Sus scrofa ACTR3 – Actin related protein 3

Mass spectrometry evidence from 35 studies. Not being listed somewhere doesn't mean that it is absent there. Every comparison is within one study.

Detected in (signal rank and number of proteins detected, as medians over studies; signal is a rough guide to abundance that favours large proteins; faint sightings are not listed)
  peripheral blood mononuclear cells	#43 of 2800 (1 study)
  airway leukocytes	#96 of 2400 (1 study)
  endometrium	#170 of 5100 (1 study)
  pancreatic ductal organoids	#220 of 8300 (1 study)
  lung lower lobe	#140 of 3200 (1 study)
  lung upper lobe	#140 of 2900 (1 study)
  lung	#210 of 4200 (2 studies, 200 to 230)
  anterior pituitary cells	#280 of 6400 (1 study)
  artery	#170 of 2100 (1 study)
  IPEC-J2 cells	#170 of 2000 (1 study)
  IPEC-J2 cells (Sus scrofa with Salmonella enterica)	#180 of 2100 (1 study)
  jejunum	#150 of 1300 (1 study)
  lung	#290 of 4600 (1 study)
  pituitary gland	#340 of 6400 (1 study)
  jejunum (Sus scrofa domesticus with Porcine epidemic diarrhea virus)	#150 of 1300 (1 study)
  stomach fundus	#210 of 2400 (1 study)
  distal colon	#300 of 3200 (1 study)
  proximal colon	#330 of 3500 (1 study)
  jejunum	#360 of 3500 (1 study)
  kidney	#370 of 3300 (1 study)
  cerebral cortex	#450 of 4600 (1 study)
  caudate nucleus	#480 of 5100 (1 study)
  glomerulus	#250 of 1400 (1 study)
  cecum	#420 of 3500 (1 study)
  breast	#420 of 2200 (1 study)
  duodenum	#540 of 3500 (1 study)
  ileum	#540 of 3300 (1 study)
  blood plasma	#300 of 1000 (1 study)
  bladder urothelium	#220 of 490 (1 study)
  pancreas	#840 of 6500 (2 studies, 830 to 850)
  liver	#640 of 3700 (2 studies, 620 to 660)
  left ventricle	#770 of 5000 (1 study)
  heart	#540 of 2400 (1 study)
  right atrium	#810 of 5200 (1 study)
  right ventricle	#840 of 5000 (1 study)
  left atrium	#870 of 5200 (1 study)
  longissimus dorsi muscle	#1000 of 5100 (1 study)
  heart left ventricle	#900 of 2400 (2 studies, 800 to 1000)
  skeletal muscle	#1000 of 3000 (1 study)
  granulosa cells	#1200 of 3700 (2 studies, 1000 to 1400)
  stomach pylorus	#1100 of 3000 (1 study)

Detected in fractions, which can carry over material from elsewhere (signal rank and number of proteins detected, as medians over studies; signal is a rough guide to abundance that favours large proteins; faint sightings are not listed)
  artery, decellularized extracellular matrix	#190 of 2400 (1 study)
  liver, microsomes	#220 of 1600 (1 study)
  gastric parietal cells, tubulovesicles	#300 of 2400 (1 study)
  kidney, cytosol	#280 of 1600 (1 study)
  seminal plasma, extracellular vesicles	#300 of 1700 (1 study)
  gastric parietal cells, stimulation-associated vesicles	#480 of 2400 (1 study)

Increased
  blood plasma of female Yorkshire pigs depleted of abundant proteins, 36 h into the experiment; abdominal sepsis with early APRV vs sham laparotomy: 1.9x (n=4)
  skeletal muscle (tibialis cranialis) of 3.5-month-old pigs; Duchenne muscular dystrophy model (DMD exon 52 deletion) vs wild type: 2x (n=3)